Cation-transporting ATPase (ATP13A1), Chlorocebus sabaeus

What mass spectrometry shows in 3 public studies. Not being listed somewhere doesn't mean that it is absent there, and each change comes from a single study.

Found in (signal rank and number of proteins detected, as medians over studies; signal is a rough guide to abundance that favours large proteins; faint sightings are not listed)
* COS-7 cells [no. 2200 of 7900 (1 study)]
* Vero E6 cells [no. 1700 of 4000 (1 study)]
* Vero E6 cells (Chlorocebus sabaeus with Severe acute respiratory syndrome coronavirus 2) [no. 2400 of 4300 (2 studies, 2200 to 2500)]